Sst Somatostatin, Rattus norvegicus

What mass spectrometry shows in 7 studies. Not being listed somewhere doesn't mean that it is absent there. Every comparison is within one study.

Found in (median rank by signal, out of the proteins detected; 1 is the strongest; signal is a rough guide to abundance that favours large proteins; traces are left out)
  prefrontal cortex [rank 14 of 64 (1 study)]
  amygdala [rank 16 of 76 (1 study)]
  dorsal striatum [rank 15 of 66 (1 study)]
  nucleus accumbens [rank 15 of 64 (1 study)]
  hypothalamus [rank 19 of 77 (1 study)]
  spinal cord [rank 1300 of 2500 (2 studies, 2 to 2600)]
  cortical neurons [rank 2300 of 4700 (1 study)]
  hippocampus [rank 3400 of 8000 (3 studies, 2800 to 5000)]

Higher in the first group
  NHE6 knockout vs wild type — hippocampus of 8.5-month-old male rats — 1.6× (n=7)